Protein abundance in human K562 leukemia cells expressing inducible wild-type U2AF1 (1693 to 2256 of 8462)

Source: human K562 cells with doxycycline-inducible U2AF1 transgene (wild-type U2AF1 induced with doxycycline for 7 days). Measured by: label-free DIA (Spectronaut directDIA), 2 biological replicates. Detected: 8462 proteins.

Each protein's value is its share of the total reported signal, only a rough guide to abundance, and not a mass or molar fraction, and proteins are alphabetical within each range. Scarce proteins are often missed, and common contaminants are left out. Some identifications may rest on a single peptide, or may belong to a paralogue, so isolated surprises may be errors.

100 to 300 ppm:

ACAT2
ACOX1
ACTL6A
ACY1
AHCTF1
AK6
AKR1C2
AP1B1
AP2M1
ARF5
ARFGAP2
ARGLU1
ARHGAP18
ARPC5
ASMTL
ATP6V1C1
BOP1
CCDC124
CD2BP2
CELF1
CHAF1A
CHRAC1
CIAO1
CNPY2
COPS4
CSK
CTR9
DDX47
DES
DIS3
DYNLL1
EIF2B3
EIF2B4
ELP3
EML4
EPS15L1
EXOSC2
FIP1L1
FLII
FLOT2
FOXK1
GATA1
GFPT2
GMPR2
GNAI3
GNAS
GRSF1
GSK3B
H3-3A
HCCS
HGS
HIKESHI
HSBP1
IMPA1
IMPDH1
IQGAP2
LARS2
LAS1L
LCP2
LIMS1
LRRC40
LSM6
LSS
MAGEC1
MANF
MAP1B
MCTS1
MLEC
MOB1B
MRPL17
MRPL22
MRPL38
MRPL47
MT-CYB
NADK2
NCAPH
NDUFS8
NHLRC2
NIT1
NMI
NTPCR
NUP107
NUSAP1
OSBPL3
OSGEP
OSTF1
PARN
PCYT2
PDCD11
PFKM
PHF8
POLD1
POLR1D
PPA2
PPIE
PPIL4
PPP3CA
PPP5C
PRAME
PRKAG1
PRKAR1A
PRKRA
PRPS1L1
PRRC1
PSIP1
PTCD3
PTRHD1
RAB35
RAE1
RALA
RAP2B
RBM15
RBM34
RBM42
RER1
RIOK1
RPS6KA3
RRAS
RRM1
RSU1
RTN3
SEC11A
SEC24D
SEH1L
SERPINB8
SIPA1
SLC25A21
SLC25A22
SLC7A1
SNX2
SPTLC1
SRP72
SRPRA
SRSF4
SSU72
STAT1
STAT5A
STAU1
STXBP3
SUMF2
SURF4
SYNGR2
TBC1D15
TBC1D2
TBL3
TECR
THOC2
THYN1
TIMM9
TOMM20
TOP3A
TPX2
TRAPPC3
TUBG1
TXNDC9
UBA6
UBL5
UBTF
USP7
VKORC1
WDR75
WRNIP1
YES1
ZNF644

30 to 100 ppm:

AAMP
AARS2
AARSD1
AATF
ABCB10
ABHD16A
ABI1
ACACA
ACAD9
ADD1
ADPRS
AFG2A
AGK
AGL
AK4
AKAP8L
ALDH16A1
ALDH1B1
ALDH5A1
ALG5
ANAPC7
ANKMY2
AP1M1
AP2A2
AP3D1
AP3S1
APC
APIP
APMAP
APOL4
ARL3
ATG7
ATL2
ATP5MJ
ATP6V1F
ATP6V1H
BCAT2
BCL7A
BCOR
BMS1
BNIP1
BRD4
BTF3L4
BUD31
C11orf68
CAB39
CAPZA2
CCDC47
CCDC50
CCDC9
CDC45
CDK5RAP3
CDK6
CDKAL1
CHID1
CHMP1A
CHMP2A
CHMP5
CHP1
CIAO2A
CIRBP
CISD1
CLIC2
CLPX
CMC1
CNOT10
CNOT3
COA4
COL6A2
COPS2
COPS3
CORO7
COTL1
COX20
CRTAP
CSNK2A2
CSTF1
CTBP2
CTNND1
CTSC
CTSZ
CTU2
CUL3
CWC22
CXXC1
DCAF7
DCUN1D5
DDX10
DDX20
DDX54
DEF6
DHPS
DHX16
DIMT1
DNAJC11
DNPH1
DPF2
DPP7
DRAP1
DUS3L
DYNC1LI1
EARS2
ECI2
EIF1
EIF2D
EIF4A2
EIF4EBP1
EIPR1
ELP1
ELP2
EMC1
EMC2
ENOPH1
EP300
EPB41L3
EPPK1
ERLIN2
EXOC3
EXOC4
EXOSC10
FABP5
FAHD2A
FANCI
FDFT1
FDX1
FHIP2B
FLAD1
FN3KRP
FNTA
GBF1
GCA
GDI1
GEMIN4
GLS
GMPPA
GNB2
GNPAT
GNPDA1
GSK3A
GTF3C5
GTPBP1
H2AC20/H2AC18
H2BC26
HBS1L
HEMGN
HERC2
HEXA
HMOX2
HSD17B8
HTATSF1
IDI1
ILKAP
IMP4
INCENP
INTS13
IPO11
IRF3
IWS1
JMJD6
KPNA3
L3MBTL3
LARP4
LARP4B
LIG1
LIG3
LPCAT1
LRWD1
LSG1
LSM1
LTN1
LYN
LYPLA2
MACF1
MAGEA1
MAK16
MAP2K1
MAVS
ME2
MED15
METAP1
METAP2
MIA3
MORC3
MRPL1
MRPL13
MRPL15
MRPL21
MRPL23
MRPL24
MRPL41
MRPL49
MRPL58
MRPS15
MRPS16
MRPS24
MRPS27
MRPS31
MRPS6
MRPS9
MSI2
MTA1
MVD
N4BP1
NAA25
NAE1
NCAPD2
NCAPG
NCSTN
NDUFB6
NDUFB9
NDUFS6
NEDD8
NELFA
NELFCD
NFS1
NLN
NOL10
NOL11
NOL7
NOL9
NOMO2
NOP10
NRBP1
NRDC
NSDHL
NUBP1
NUCB1
NUCB2
NUDCD2
NXF1
OARD1
OPA1
ORC3
OSTC
OTUD6B
OTUD7B
PACSIN2
PAF1
PAK1IP1
PAPSS1
PBDC1
PCBP3
PCYOX1
PCYT1A
PEX14
PFDN4
PGRMC2
PHF6
PHIP
PIN4
PITHD1
PLOD2
PLPBP
PMM2
PNO1
POLDIP3
POLR2A
POLR2C
POLR2D
POLR2K
PPAN
PPOX
PPP1R8
PPP2CA
PPP2R5D
PPP6C
PPP6R3
PPWD1
PREB
PRKAA1
PRKAR2A
PRPS1
PSMB9
PSME3IP1
PTER
PTPN1
PTPN23
PUM3
PURB
PUS1
PWP1
PYCR3
PYGB
PYGL
QTRT1
RAB3GAP1
RAB4A
RABEPK
RAD21
RASA2
RASSF9
RBBP5
RBM12B
RBM22
RDH13
RFC3
RIF1
RMDN1
RPA2
RPIA
RPL7L1
RPS19BP1
RRBP1
RTF1
S100A13
SARS2
SCP2
SCYL1
SDSL
SEC62
SEPTIN5
SF3B4
SHMT1
SHPK
SLC25A12
SLC25A13
SLC25A24
SLC35B2
SLTM
SMAP
SMIM20
SNX12
SNX6
SPC25
SPCS3
SRA1
SREK1
STK24
STK26
STRBP
STUB1
SUCLG1
SUCLG2
SUPT6H
SYPL1
TACC3
TAP1
TARS2
TATDN1
TBC1D23
TBRG4
TESC
TFB2M
TFPI
THOC1
THOC3
THOC6
TIMM17B
TKFC
TMED5
TMEM126A
TMEM33
TMEM43
TNPO2
TOMM6
TP53BP1
TRAFD1
TRNT1
TSNAX
TSR1
TUBA1C
UBE2E1
UBE2Z
UBE4A
UBR5
UBXN4
UCK2
UFL1
UMPS
USP15
USP39
USP47
UTP20
UTP4
UTP6
VCPIP1
VPS28
VTA1
WASF2
WBP2
WDHD1
WDR12
WDR26
WDR3
WDR33
WNK1
WTAP
XAB2
YKT6
YME1L1
YOD1
YTHDF2
YTHDF3
ZC3HC1
ZFPL1
ZMPSTE24
ZNF143
ZNF326
ZNF622
ZNHIT2